## Protein FAM170A (Fam170a), Mus musculus

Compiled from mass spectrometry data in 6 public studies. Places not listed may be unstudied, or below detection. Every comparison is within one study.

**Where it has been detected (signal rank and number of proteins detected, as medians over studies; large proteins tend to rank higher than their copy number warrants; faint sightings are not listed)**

* round spermatids [rank 2900 of 6100 (2 studies, 2400 to 3400)]
* testis [rank 3800 of 7200 (2 studies, 3000 to 4600)]

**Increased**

* sorted male germ cells from mouse testis | early pachytene vs zygotene spermatocytes | quantified only in Early pachytene (n=3)
* sorted male germ cells from mouse testis | early diplotene vs late pachytene spermatocytes | 2.7x (n=3)

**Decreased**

* testes of adult mice | Mov10l1 conditional knockout vs littermate control | 2.4x (n=5)
* testis of six-week-old male C57 mice | NHWD870 (4 mg/kg, 3 weeks) vs untreated | 1.3x (n=3)